**cDNA FLJ75365, highly similar to Homo sapiens SUGT1B (SUGT1) mRNA (A8K5T7), Homo sapiens**

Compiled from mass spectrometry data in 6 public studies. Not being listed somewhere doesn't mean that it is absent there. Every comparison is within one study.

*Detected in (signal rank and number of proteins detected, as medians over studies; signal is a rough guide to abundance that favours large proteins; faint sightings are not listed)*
gingival fibroblasts (Homo sapiens with Human alphaherpesvirus 1); #660 of 5200 (1 study)
hTERT-BJ-5ta fibroblasts; #620 of 2300 (1 study)
coronary artery smooth muscle cells; #920 of 3600 (2 studies, 860 to 990)
craniopharyngioma; #2500 of 5300 (1 study)

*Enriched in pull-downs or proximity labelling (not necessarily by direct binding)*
anti-GFP pull-downs from human hTERT-RPE1 WDR34-knockout cells stably expressing GFP-tagged proteins; GFP-WDR34 full-length pull-down vs GFP alone: 3.3-fold (n=2)